# NCU16790 Cell division control protein 73 C-terminal domain-containing protein in Neurospora crassa

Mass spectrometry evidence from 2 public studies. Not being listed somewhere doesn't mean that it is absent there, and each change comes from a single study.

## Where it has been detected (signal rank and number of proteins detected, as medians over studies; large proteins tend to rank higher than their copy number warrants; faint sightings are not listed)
* conidia | #1200 of 3600 (1 study)
* mycelium | #1400 of 3600 (1 study)
* cultured cells | #1400 of 2800 (1 study)